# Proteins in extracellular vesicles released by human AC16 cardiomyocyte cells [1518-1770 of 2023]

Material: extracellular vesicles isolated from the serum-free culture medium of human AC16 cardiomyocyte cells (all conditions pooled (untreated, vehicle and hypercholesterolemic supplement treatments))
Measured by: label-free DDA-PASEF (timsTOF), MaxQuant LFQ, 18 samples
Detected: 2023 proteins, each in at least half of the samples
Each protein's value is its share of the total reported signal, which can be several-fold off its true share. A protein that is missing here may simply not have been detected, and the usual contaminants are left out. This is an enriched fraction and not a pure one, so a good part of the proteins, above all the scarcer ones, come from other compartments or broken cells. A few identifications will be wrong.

1518. GNA13, Guanine nucleotide-binding protein subunit alpha-13; 48 ppm, annotated in: cell membrane and melanosome
1519. PREP, Prolyl endopeptidase; 48 ppm, seen in 14 of 18, annotated in: cytoplasm
1520. EXOSC10, Exosome complex component 10; 48 ppm, seen in 16 of 18, annotated in: cytoplasm and nucleus
1521. SMARCA5, SWI/SNF-related matrix-associated actin-dependent regulator of chromatin subfamily A member 5; 48 ppm, annotated in: nucleus and chromosome
1522. VPS33A, Vacuolar protein sorting-associated protein 33A; 48 ppm, seen in 15 of 18, annotated in: cytoplasmic vesicle and late endosome membrane
1523. DPP3, Dipeptidyl peptidase 3; 48 ppm, seen in 15 of 18, annotated in: cytoplasm and cytosol
1524. TICAM2/TMED7, TIR domain-containing adapter molecule 2; 48 ppm, seen in 17 of 18, annotated in: cytoplasm and Golgi
1525. PHF6, PHD finger protein 6; 48 ppm, seen in 16 of 18, annotated in: nucleus and nucleolus
1526. MYO1E, Unconventional myosin-Ie; 48 ppm, annotated in: cytoplasm and cytoskeleton
1527. LARP4, La-related protein 4; 47 ppm, seen in 15 of 18, annotated in: cytoplasm and stress granule
1528. COLGALT1, Procollagen galactosyltransferase 1; 47 ppm, annotated in: endoplasmic reticulum
1529. BMP1, Bone morphogenetic protein 1; 47 ppm, annotated in: Golgi and secreted
1530. PGRMC1, Membrane-associated progesterone receptor component 1; 47 ppm, annotated in: microsome membrane and smooth endoplasmic reticulum membrane
1531. GFPT2, Glutamine--fructose-6-phosphate aminotransferase [isomerizing] 2; 47 ppm, seen in 13 of 18
1532. DOCK7, Dedicator of cytokinesis protein 7; 47 ppm, seen in 14 of 18, annotated in: cell projection and axon
1533. ATP6V0D1, V-type proton ATPase subunit d 1; 47 ppm, annotated in: membrane and lysosome
1534. JAK1, Tyrosine-protein kinase JAK1; 47 ppm, seen in 17 of 18, annotated in: endomembrane system
1535. COMT, Catechol O-methyltransferase; 47 ppm, seen in 16 of 18, annotated in: cytoplasm and cell membrane
1536. TXNDC5, Thioredoxin domain-containing protein 5; 47 ppm, annotated in: endoplasmic reticulum
1537. TCERG1, Transcription elongation regulator 1; 47 ppm, annotated in: nucleus
1538. SMARCA1, SWI/SNF-related matrix-associated actin-dependent regulator of chromatin subfamily A member 1; 46 ppm, annotated in: nucleus and chromosome
1539. EXOC1, Exocyst complex component 1; 46 ppm, seen in 15 of 18, annotated in: midbody and midbody ring
1540. ITGA6, Integrin alpha-6; 46 ppm, annotated in: cell membrane
1541. PTBP3, Polypyrimidine tract-binding protein 3; 46 ppm, seen in 15 of 18
1542. RIPK1, Receptor-interacting serine/threonine-protein kinase 1; 46 ppm, seen in 14 of 18, annotated in: cytoplasm and cell membrane
1543. KLC2, Kinesin light chain 2; 46 ppm, annotated in: cytoplasm and cytoskeleton
1544. MRE11, Double-strand break repair protein MRE11; 46 ppm, seen in 16 of 18, annotated in: nucleus and chromosome
1545. NUMB, Protein numb homolog; 46 ppm, seen in 16 of 18, annotated in: cell membrane and endosome membrane
1546. RNPEP, Aminopeptidase B; 46 ppm, annotated in: secreted
1547. CELF1, CUGBP Elav-like family member 1; 46 ppm, seen in 16 of 18, annotated in: nucleus and cytoplasm
1548. ATXN2, Ataxin-2; 46 ppm, annotated in: cytoplasm
1549. NUDT5, ADP-sugar pyrophosphatase; 46 ppm, annotated in: nucleus
1550. OAT, Ornithine aminotransferase, mitochondrial; 46 ppm, annotated in: mitochondrion
1551. SPATS2, Spermatogenesis-associated serine-rich protein 2; 46 ppm, annotated in: cytoplasm
1552. HCFC1, Host cell factor 1; 45 ppm, seen in 17 of 18, annotated in: cytoplasm and nucleus
1553. DDAH1, N(G),N(G)-dimethylarginine dimethylaminohydrolase 1; 45 ppm
1554. GTF2F1, General transcription factor IIF subunit 1; 45 ppm, seen in 17 of 18, annotated in: nucleus
1555. FRG1, Protein FRG1; 45 ppm, seen in 13 of 18, annotated in: nucleus and cajal body
1556. HTT, Huntingtin; 45 ppm, seen in 17 of 18, annotated in: cytoplasm and nucleus
1557. FAP, Prolyl endopeptidase FAP; 45 ppm, annotated in: cell surface and cell membrane
1558. SEPTIN8, Septin-8; 45 ppm, annotated in: cytoplasm and cytoskeleton
1559. NCBP2, Nuclear cap-binding protein subunit 2; 45 ppm, seen in 17 of 18, annotated in: nucleus and cytoplasm
1560. LMO7, LIM domain only protein 7; 45 ppm, seen in 16 of 18
1561. NOP58, Nucleolar protein 58; 45 ppm, seen in 16 of 18, annotated in: nucleus and nucleolus
1562. EXOC7, Exocyst complex component 7; 44 ppm, seen in 17 of 18, annotated in: cytoplasm and cytosol
1563. GNE, Bifunctional UDP-N-acetylglucosamine 2-epimerase/N-acetylmannosamine kinase; 44 ppm, seen in 15 of 18, annotated in: cytoplasm and cytosol
1564. DIP2B, Disco-interacting protein 2 homolog B; 44 ppm, annotated in: cell projection and dendrite
1565. TTYH3, Protein tweety homolog 3; 44 ppm, seen in 14 of 18, annotated in: cell membrane
1566. GMPPA, Mannose-1-phosphate guanylyltransferase regulatory subunit alpha; 44 ppm, annotated in: cytoplasm
1567. RRP12, RRP12-like protein; 44 ppm, seen in 16 of 18, annotated in: nucleus and nucleolus
1568. CC2D1A, Coiled-coil and C2 domain-containing protein 1A; 44 ppm, seen in 17 of 18, annotated in: cytoplasm and nucleus
1569. UBE2V1, Ubiquitin-conjugating enzyme E2 variant 1; 44 ppm, seen in 17 of 18, annotated in: nucleus
1570. POLD2, DNA polymerase delta subunit 2; 44 ppm, annotated in: nucleus
1571. KNTC1, Kinetochore-associated protein 1; 44 ppm, annotated in: cytoplasm and nucleus
1572. POLR2B, DNA-directed RNA polymerase II subunit RPB2; 44 ppm, seen in 17 of 18, annotated in: nucleus
1573. WASHC5, WASH complex subunit 5; 44 ppm, seen in 13 of 18, annotated in: cytoplasm and cytosol
1574. GTPBP1, GTP-binding protein 1; 44 ppm, seen in 17 of 18, annotated in: cytoplasm
1575. PPFIBP1, Liprin-beta-1; 44 ppm, annotated in: cytoplasm and cell cortex
1576. POSTN, Periostin; 43 ppm, annotated in: Golgi and secreted
1577. SNAP23, Synaptosomal-associated protein 23; 43 ppm, annotated in: cell membrane and synapse
1578. PHB1, Prohibitin 1; 43 ppm, annotated in: mitochondrion and nucleus
1579. CNPY2, Protein canopy homolog 2; 43 ppm, seen in 16 of 18, annotated in: endoplasmic reticulum
1580. AP3M1, AP-3 complex subunit mu-1; 43 ppm, seen in 15 of 18, annotated in: Golgi and cytoplasmic vesicle membrane
1581. SRPX2, Sushi repeat-containing protein SRPX2; 43 ppm, seen in 16 of 18, annotated in: secreted and cytoplasm
1582. DHX38, Pre-mRNA-splicing factor ATP-dependent RNA helicase PRP16; 43 ppm, seen in 17 of 18, annotated in: nucleus
1583. NAE1, NEDD8-activating enzyme E1 regulatory subunit; 43 ppm, seen in 16 of 18, annotated in: cell membrane
1584. CNOT7, CCR4-NOT transcription complex subunit 7; 43 ppm, seen in 17 of 18, annotated in: nucleus and cytoplasm
1585. DST, Dystonin; 43 ppm, seen in 16 of 18, annotated in: cytoplasm and cytoskeleton
1586. NT5C2, Cytosolic purine 5'-nucleotidase; 43 ppm, annotated in: cytoplasm and cytosol
1587. COMMD3, COMM domain-containing protein 3; 43 ppm, seen in 17 of 18, annotated in: cytoplasm and nucleus
1588. MME, Neprilysin; 43 ppm, seen in 16 of 18, annotated in: cell membrane
1589. XPOT, Exportin-T; 43 ppm, seen in 16 of 18, annotated in: nucleus and cytoplasm
1590. EIF2B5, Translation initiation factor eIF2B subunit epsilon; 43 ppm, seen in 11 of 18, annotated in: cytoplasm and cytosol
1591. LRRFIP2, Leucine-rich repeat flightless-interacting protein 2; 43 ppm, seen in 15 of 18
1592. RPRD1B, Regulation of nuclear pre-mRNA domain-containing protein 1B; 43 ppm, seen in 17 of 18, annotated in: nucleus
1593. DDX23, Probable ATP-dependent RNA helicase DDX23; 43 ppm, seen in 17 of 18, annotated in: nucleus and chromosome
1594. CTTN, Src substrate cortactin; 42 ppm, annotated in: cytoplasm and cytoskeleton
1595. SNRPB2, U2 small nuclear ribonucleoprotein B''; 42 ppm, annotated in: nucleus
1596. ZNF207, BUB3-interacting and GLEBS motif-containing protein ZNF207; 42 ppm, seen in 16 of 18, annotated in: nucleus and chromosome
1597. TSPAN4, Tetraspanin-4; 42 ppm, seen in 14 of 18, annotated in: cell membrane
1598. GOLIM4, Golgi integral membrane protein 4; 42 ppm, seen in 17 of 18, annotated in: Golgi and endosome membrane
1599. KIF1B/KIF1A, Kinesin-like protein KIF1B; 42 ppm, seen in 12 of 18, annotated in: cytoplasm and cytoskeleton
1600. IPO8, Importin-8; 42 ppm, annotated in: cytoplasm and nucleus
1601. TP53, Cellular tumor antigen p53; 42 ppm, seen in 17 of 18, annotated in: cytoplasm and nucleus
1602. COG4, Conserved oligomeric Golgi complex subunit 4; 42 ppm, seen in 14 of 18, annotated in: cytoplasm and cytosol
1603. SAFB2, Scaffold attachment factor B2; 42 ppm, annotated in: cytoplasm and nucleus
1604. CNN2, Calponin-2; 42 ppm
1605. APLP2, Amyloid beta precursor like protein 2; 42 ppm, seen in 17 of 18, annotated in: cell membrane and nucleus
1606. SSR4, Translocon-associated protein subunit delta; 42 ppm, annotated in: endoplasmic reticulum
1607. PALM2AKAP2, PALM2-AKAP2 fusion protein; 42 ppm, annotated in: apical cell membrane
1608. CIP2A, Protein CIP2A; 42 ppm, annotated in: cytoplasm and chromosome
1609. TGOLN2, Trans-Golgi network integral membrane protein 2; 42 ppm, annotated in: cell membrane and Golgi
1610. FUBP3, Far upstream element-binding protein 3; 41 ppm, annotated in: nucleus
1611. CD2AP, CD2-associated protein; 41 ppm, seen in 17 of 18, annotated in: cytoplasm and cytoskeleton
1612. RAB5A, Ras-related protein Rab-5A; 41 ppm, seen in 15 of 18, annotated in: cell membrane and early endosome membrane
1613. MEMO1, Protein MEMO1; 41 ppm
1614. GATAD2B, Transcriptional repressor p66-beta; 41 ppm, seen in 15 of 18, annotated in: nucleus and chromosome
1615. PRKAG1/PRKAG2, 5'-AMP-activated protein kinase subunit gamma-1; 41 ppm, seen in 17 of 18
1616. SAE1, SUMO-activating enzyme subunit 1; 41 ppm, seen in 12 of 18, annotated in: nucleus
1617. ADAR, Double-stranded RNA-specific adenosine deaminase; 41 ppm, seen in 15 of 18, annotated in: cytoplasm and nucleus
1618. RNMT, mRNA cap guanine-N(7) methyltransferase; 41 ppm, seen in 15 of 18, annotated in: nucleus
1619. HPCAL1/HPCA, Hippocalcin-like protein 1; 41 ppm, annotated in: membrane
1620. SNX2, Sorting nexin-2; 41 ppm, seen in 17 of 18, annotated in: early endosome membrane and cell projection
1621. SHCBP1, SHC SH2 domain-binding protein 1; 41 ppm, seen in 13 of 18, annotated in: midbody and cytoplasm
1622. TBC1D24, TBC1 domain family member 24; 41 ppm, seen in 16 of 18, annotated in: cell membrane and cytoplasm
1623. SARNP, SAP domain-containing ribonucleoprotein; 40 ppm, annotated in: nucleus
1624. GPN3, GPN-loop GTPase 3; 40 ppm, seen in 12 of 18
1625. GMDS, GDP-mannose 4,6 dehydratase; 40 ppm
1626. PPP5C, Serine/threonine-protein phosphatase 5; 40 ppm, annotated in: nucleus and cytoplasm
1627. TOR1B, Torsin-1B; 40 ppm, annotated in: endoplasmic reticulum and nucleus
1628. ELAC2, Zinc phosphodiesterase ELAC protein 2; 40 ppm, seen in 15 of 18, annotated in: mitochondrion and nucleus
1629. PPME1, Protein phosphatase methylesterase 1; 40 ppm
1630. PRPS2, Ribose-phosphate pyrophosphokinase 2; 40 ppm, seen in 17 of 18
1631. SKIC2, Superkiller complex protein 2; 40 ppm, annotated in: nucleus and cytoplasm
1632. ADAMTS12, A disintegrin and metalloproteinase with thrombospondin motifs 12; 40 ppm, seen in 17 of 18, annotated in: secreted and extracellular space
1633. DCK, Deoxycytidine kinase; 40 ppm, seen in 16 of 18, annotated in: nucleus
1634. VBP1, Prefoldin subunit 3; 40 ppm, seen in 16 of 18, annotated in: cytoplasm and nucleus
1635. CHORDC1, Cysteine and histidine-rich domain-containing protein 1; 39 ppm, seen in 16 of 18
1636. CUL2, Cullin-2; 39 ppm, annotated in: nucleus
1637. SH3BGRL, Adapter SH3BGRL; 39 ppm, seen in 16 of 18, annotated in: cytoplasm and cytosol
1638. GOT1, Aspartate aminotransferase, cytoplasmic; 39 ppm, seen in 17 of 18, annotated in: cytoplasm
1639. RELA, Transcription factor p65; 39 ppm, seen in 17 of 18, annotated in: nucleus and cytoplasm
1640. POLR2C, DNA-directed RNA polymerase II subunit RPB3; 39 ppm, seen in 15 of 18, annotated in: nucleus
1641. KCMF1, E3 ubiquitin-protein ligase KCMF1; 39 ppm, annotated in: cytoplasm and late endosome
1642. GFRA1, GDNF family receptor alpha-1; 39 ppm, seen in 17 of 18, annotated in: cell membrane and Golgi
1643. GORASP2, Golgi reassembly-stacking protein 2; 39 ppm, annotated in: Golgi and endoplasmic reticulum
1644. BRK1, Protein BRICK1; 39 ppm, annotated in: cytoplasm and cytoskeleton
1645. CMPK1, UMP-CMP kinase; 39 ppm, annotated in: nucleus and cytoplasm
1646. ARL2, ADP-ribosylation factor-like protein 2; 39 ppm, seen in 12 of 18, annotated in: mitochondrion and cytoplasm
1647. SRSF6, Serine/arginine-rich splicing factor 6; 39 ppm, seen in 17 of 18, annotated in: nucleus
1648. TTC9C, Tetratricopeptide repeat protein 9C; 39 ppm
1649. ETFA, Electron transfer flavoprotein subunit alpha, mitochondrial; 38 ppm, annotated in: mitochondrion
1650. LSM14A, Protein LSM14 homolog A; 38 ppm, seen in 15 of 18, annotated in: cytoplasm and p-body
1651. GLOD4, Glyoxalase domain-containing protein 4; 38 ppm, annotated in: mitochondrion
1652. PCMT1, Protein-L-isoaspartate(D-aspartate) O-methyltransferase; 38 ppm, seen in 17 of 18, annotated in: cytoplasm and cytosol
1653. DNAJC2, DnaJ homolog subfamily C member 2; 38 ppm, seen in 17 of 18, annotated in: nucleus and cytoplasm
1654. CNOT1, CCR4-NOT transcription complex subunit 1; 38 ppm, seen in 17 of 18, annotated in: cytoplasm and p-body
1655. NAA50, N-alpha-acetyltransferase 50; 38 ppm, annotated in: cytoplasm and nucleus
1656. IKBKG, NF-kappa-B essential modulator; 38 ppm, seen in 15 of 18, annotated in: cytoplasm and nucleus
1657. UPF3B, Regulator of nonsense transcripts 3B; 38 ppm, annotated in: nucleus and cytoplasm
1658. NOP56, Nucleolar protein 56; 38 ppm, annotated in: nucleus and nucleolus
1659. CTSL, Procathepsin L; 38 ppm, seen in 14 of 18, annotated in: lysosome and apical cell membrane
1660. AKAP13, A-kinase anchor protein 13; 38 ppm, seen in 11 of 18, annotated in: cytoplasm and cytosol
1661. RCN3, Reticulocalbin-3; 38 ppm, annotated in: endoplasmic reticulum
1662. COL11A1, Collagen alpha-1(XI) chain; 38 ppm, seen in 17 of 18, annotated in: secreted and extracellular space
1663. ABCC1, Multidrug resistance-associated protein 1; 38 ppm, annotated in: cell membrane and basolateral cell membrane
1664. SNX27, Sorting nexin-27; 37 ppm, seen in 15 of 18, annotated in: early endosome membrane and cytoplasm
1665. TRIM56, E3 ubiquitin-protein ligase TRIM56; 37 ppm, seen in 16 of 18, annotated in: cytoplasm
1666. ACACA, Acetyl-CoA carboxylase 1; 37 ppm, seen in 16 of 18, annotated in: cytoplasm and cytosol
1667. NELFB, Negative elongation factor B; 37 ppm, seen in 15 of 18, annotated in: nucleus
1668. ARMC8, Armadillo repeat-containing protein 8; 37 ppm, seen in 16 of 18, annotated in: nucleus and cytoplasm
1669. DAB2, Disabled homolog 2; 37 ppm, annotated in: cytoplasm and cytoplasmic vesicle
1670. WDFY1, WD repeat and FYVE domain-containing protein 1; 37 ppm, annotated in: early endosome
1671. STRN3, Striatin-3; 37 ppm, seen in 14 of 18, annotated in: cytoplasm and membrane
1672. METTL1, tRNA (guanine-N(7)-)-methyltransferase; 37 ppm, seen in 13 of 18, annotated in: nucleus
1673. TNC, Tenascin; 37 ppm, annotated in: secreted and extracellular space
1674. ERO1A, ERO1-like protein alpha; 37 ppm, annotated in: endoplasmic reticulum and Golgi
1675. RP2, Protein XRP2; 37 ppm, annotated in: cell membrane and cell projection
1676. ATG16L1, Autophagy-related protein 16-1; 36 ppm, seen in 13 of 18, annotated in: cytoplasm and preautophagosomal structure membrane
1677. CRYZ, Quinone oxidoreductase; 36 ppm, annotated in: cytoplasm
1678. PTTG1IP, Pituitary tumor-transforming gene 1 protein-interacting protein; 36 ppm, seen in 15 of 18, annotated in: membrane and cytoplasm
1679. AP2A2, AP-2 complex subunit alpha-2; 36 ppm, seen in 17 of 18, annotated in: cell membrane and membrane
1680. GTF2I, General transcription factor II-I; 36 ppm, annotated in: cytoplasm and nucleus
1681. SRGAP2/SRGAP2B/SRGAP2C, SLIT-ROBO Rho GTPase-activating protein 2; 36 ppm, seen in 17 of 18, annotated in: cell membrane and cell projection
1682. SVEP1, Sushi, von Willebrand factor type A, EGF and pentraxin domain-containing protein 1; 36 ppm, seen in 15 of 18, annotated in: secreted and nucleus
1683. RNPS1, RNA-binding protein with serine-rich domain 1; 36 ppm, seen in 15 of 18, annotated in: nucleus and cytoplasm
1684. FHOD1, FH1/FH2 domain-containing protein 1; 36 ppm, seen in 14 of 18, annotated in: cytoplasm and cytoskeleton
1685. DCAF7, DDB1- and CUL4-associated factor 7; 36 ppm, seen in 16 of 18, annotated in: cytoplasm and nucleus
1686. HERC4, Probable E3 ubiquitin-protein ligase HERC4; 36 ppm, seen in 14 of 18, annotated in: cytoplasm and cytosol
1687. PRDX3, Thioredoxin-dependent peroxide reductase, mitochondrial; 36 ppm, annotated in: mitochondrion and cytoplasm
1688. RBM3, RNA-binding protein 3; 36 ppm, seen in 15 of 18, annotated in: nucleus and cytoplasm
1689. GOLGA3, Golgin subfamily A member 3; 36 ppm, annotated in: cytoplasm and Golgi
1690. PODN, Podocan; 36 ppm, seen in 16 of 18, annotated in: secreted and extracellular space
1691. SLC44A1, Choline transporter-like protein 1; 36 ppm, seen in 12 of 18, annotated in: cell membrane and mitochondrion
1692. MTR, Methionine synthase; 36 ppm, seen in 17 of 18, annotated in: cytoplasm
1693. MAPKAPK2/MAPKAPK3, MAP kinase-activated protein kinase 2; 35 ppm, seen in 16 of 18, annotated in: cytoplasm and nucleus
1694. RAB22A, Ras-related protein Rab-22A; 35 ppm, seen in 14 of 18, annotated in: endosome membrane and cell membrane
1695. RRP9, U3 small nucleolar RNA-interacting protein 2; 35 ppm, annotated in: nucleus and nucleolus
1696. PPIL4, Peptidyl-prolyl cis-trans isomerase-like 4; 35 ppm, seen in 16 of 18, annotated in: nucleus
1697. LPP, Lipoma-preferred partner; 35 ppm, seen in 16 of 18, annotated in: nucleus and cytoplasm
1698. ZNF598, E3 ubiquitin-protein ligase ZNF598; 35 ppm, seen in 13 of 18, annotated in: cytoplasm and cytosol
1699. CNOT3, CCR4-NOT transcription complex subunit 3; 35 ppm, seen in 13 of 18, annotated in: cytoplasm and nucleus
1700. PALLD, Palladin; 35 ppm, seen in 16 of 18, annotated in: cytoplasm and cytoskeleton
1701. PML, Protein PML; 35 ppm, annotated in: nucleus and nucleoplasm
1702. CPSF6, Cleavage and polyadenylation specificity factor subunit 6; 35 ppm, seen in 16 of 18, annotated in: nucleus and nucleoplasm
1703. FKBP15, FK506-binding protein 15; 35 ppm, seen in 17 of 18, annotated in: cytoplasm and cell projection
1704. JPT2, Jupiter microtubule associated homolog 2; 34 ppm, annotated in: cytoplasm and nucleus
1705. VRK1, Serine/threonine-protein kinase VRK1; 34 ppm, annotated in: nucleus and cytoplasm
1706. CLSTN3, Calsyntenin-3; 34 ppm, seen in 15 of 18, annotated in: postsynaptic cell membrane and endoplasmic reticulum
1707. ACBD3, Golgi resident protein GCP60; 34 ppm, annotated in: Golgi and mitochondrion
1708. FMR1, Fragile X messenger ribonucleoprotein 1; 34 ppm, seen in 13 of 18, annotated in: cytoplasm and cytoplasmic ribonucleoprotein granule
1709. PAMR1, Inactive serine protease PAMR1; 34 ppm, seen in 17 of 18, annotated in: secreted
1710. CBR3, Carbonyl reductase [NADPH] 3; 34 ppm, annotated in: cytoplasm
1711. PPP2R1B, Serine/threonine-protein phosphatase 2A 65 kDa regulatory subunit A beta isoform; 34 ppm, seen in 12 of 18
1712. UBE2Z, Ubiquitin-conjugating enzyme E2 Z; 34 ppm, seen in 17 of 18, annotated in: cytoplasm and nucleus
1713. GRWD1, Glutamate-rich WD repeat-containing protein 1; 34 ppm, seen in 12 of 18, annotated in: nucleus and nucleolus
1714. SMTN, Smoothelin; 34 ppm, seen in 17 of 18, annotated in: cytoplasm and cytoskeleton
1715. PLIN3, Perilipin-3; 34 ppm, annotated in: lipid droplet and endosome membrane
1716. TBK1, Serine/threonine-protein kinase TBK1; 34 ppm, seen in 14 of 18, annotated in: cytoplasm
1717. SKP1, S-phase kinase-associated protein 1; 33 ppm, seen in 17 of 18
1718. ARHGEF18, Rho guanine nucleotide exchange factor 18; 33 ppm, seen in 10 of 18, annotated in: cytoplasm and cytoskeleton
1719. TYMS, Thymidylate synthase; 33 ppm, seen in 17 of 18, annotated in: nucleus and cytoplasm
1720. QNG1, Queuosine 5'-phosphate N-glycosylase/hydrolase; 33 ppm, seen in 11 of 18
1721. GOPC, Golgi-associated PDZ and coiled-coil motif-containing protein; 33 ppm, seen in 11 of 18, annotated in: cytoplasm and Golgi
1722. TNPO3, Transportin-3; 33 ppm, seen in 15 of 18, annotated in: nucleus and cytoplasm
1723. EPHB4, Ephrin type-B receptor 4; 33 ppm, seen in 17 of 18, annotated in: cell membrane
1724. SNX9, Sorting nexin-9; 33 ppm, annotated in: cytoplasmic vesicle membrane and cell membrane
1725. FRYL, Protein furry homolog-like; 33 ppm, seen in 17 of 18
1726. INF2, Inverted formin-2; 33 ppm, seen in 14 of 18, annotated in: cytoplasm and perinuclear region
1727. TEP1, Telomerase protein component 1; 33 ppm, seen in 17 of 18, annotated in: nucleus and chromosome
1728. DR1, Protein Dr1; 33 ppm, seen in 17 of 18, annotated in: nucleus
1729. NEMF, Ribosome quality control complex subunit NEMF; 33 ppm, seen in 17 of 18, annotated in: cytoplasm and cytosol
1730. CHMP1B, Charged multivesicular body protein 1b; 32 ppm, seen in 17 of 18, annotated in: cytoplasm and cytosol
1731. ELP3, Elongator complex protein 3; 32 ppm, seen in 15 of 18, annotated in: cytoplasm and nucleus
1732. UHRF1, E3 ubiquitin-protein ligase UHRF1; 32 ppm, seen in 14 of 18, annotated in: nucleus
1733. COL4A1, Collagen alpha-1(IV) chain; 32 ppm, seen in 16 of 18, annotated in: secreted and extracellular space
1734. UBE3A, Ubiquitin-protein ligase E3A; 32 ppm, seen in 15 of 18, annotated in: cytoplasm and nucleus
1735. CIRBP, Cold-inducible RNA-binding protein; 32 ppm, seen in 16 of 18, annotated in: nucleus and nucleoplasm
1736. AK1, Adenylate kinase isoenzyme 1; 32 ppm, seen in 15 of 18, annotated in: cytoplasm
1737. CHP1, Calcineurin B homologous protein 1; 32 ppm, seen in 17 of 18, annotated in: nucleus and cytoplasm
1738. LIG1, DNA ligase 1; 32 ppm, seen in 15 of 18, annotated in: nucleus
1739. CRKL, Crk-like protein; 32 ppm
1740. U2SURP, U2 snRNP-associated SURP motif-containing protein; 32 ppm, annotated in: nucleus
1741. RACGAP1, Rac GTPase-activating protein 1; 32 ppm, seen in 15 of 18, annotated in: nucleus and cytoplasm
1742. CCDC86, Coiled-coil domain-containing protein 86; 32 ppm, annotated in: nucleus and chromosome
1743. CMAS, N-acylneuraminate cytidylyltransferase; 32 ppm, seen in 17 of 18, annotated in: nucleus
1744. WNK1, Serine/threonine-protein kinase WNK1; 31 ppm, annotated in: cytoplasm and nucleus
1745. GSTM3, Glutathione S-transferase Mu 3; 31 ppm, seen in 17 of 18, annotated in: cytoplasm
1746. THOC6, THO complex subunit 6; 31 ppm, seen in 16 of 18, annotated in: nucleus
1747. TRMT1, tRNA (guanine(26)-N(2))-dimethyltransferase; 31 ppm, seen in 17 of 18, annotated in: mitochondrion and nucleus
1748. DDX39A, ATP-dependent RNA helicase DDX39A; 31 ppm, seen in 14 of 18, annotated in: nucleus and cytoplasm
1749. NDRG3, Protein NDRG3; 31 ppm, seen in 15 of 18
1750. STAU2, Double-stranded RNA-binding protein Staufen homolog 2; 31 ppm, seen in 13 of 18, annotated in: cytoplasm and nucleus
1751. SSC5D, Soluble scavenger receptor cysteine-rich domain-containing protein SSC5D; 31 ppm, seen in 17 of 18, annotated in: secreted and cytoplasm
1752. BTF3L4, Transcription factor BTF3 homolog 4; 31 ppm, seen in 13 of 18
1753. NUP153, Nuclear pore complex protein Nup153; 31 ppm, annotated in: nucleus and nuclear pore complex
1754. CCDC22, Coiled-coil domain-containing protein 22; 31 ppm, seen in 15 of 18, annotated in: endosome and cytoplasm
1755. STX12, Syntaxin-12; 31 ppm, seen in 15 of 18, annotated in: endosome membrane and Golgi
1756. SMARCD2/SMARCD3/SMARCD1, SWI/SNF-related matrix-associated actin-dependent regulator of chromatin subfamily D member 2; 31 ppm, seen in 16 of 18, annotated in: nucleus
1757. FKBP5, Peptidyl-prolyl cis-trans isomerase FKBP5; 31 ppm, annotated in: cytoplasm and nucleus
1758. NOP16, Nucleolar protein 16; 31 ppm, seen in 16 of 18, annotated in: nucleus and nucleolus
1759. PAM, Peptidyl-glycine alpha-amidating monooxygenase; 31 ppm, seen in 16 of 18, annotated in: cytoplasmic vesicle and secretory vesicle membrane
1760. OXSR1, Serine/threonine-protein kinase OSR1; 31 ppm, annotated in: cytoplasm
1761. KIRREL1, Kin of IRRE-like protein 1; 31 ppm, seen in 16 of 18, annotated in: cell membrane
1762. GSK3A, Glycogen synthase kinase-3 alpha; 31 ppm, seen in 13 of 18
1763. XPO7, Exportin-7; 30 ppm, seen in 17 of 18, annotated in: cytoplasm and nucleus
1764. ZNF326, DBIRD complex subunit ZNF326; 30 ppm, seen in 16 of 18, annotated in: nucleus
1765. SMARCA4, SWI/SNF-related matrix-associated actin-dependent regulator of chromatin subfamily A member 4; 30 ppm, seen in 17 of 18, annotated in: nucleus
1766. GLA, Alpha-galactosidase A; 30 ppm, seen in 16 of 18, annotated in: lysosome
1767. RAD50, DNA repair protein RAD50; 30 ppm, seen in 15 of 18, annotated in: nucleus and chromosome
1768. CTSD, Cathepsin D; 30 ppm, seen in 17 of 18, annotated in: lysosome and melanosome
1769. GTF2E2, Transcription initiation factor IIE subunit beta; 30 ppm, seen in 10 of 18, annotated in: nucleus
1770. SMG8, Nonsense-mediated mRNA decay factor SMG8; 30 ppm, seen in 14 of 18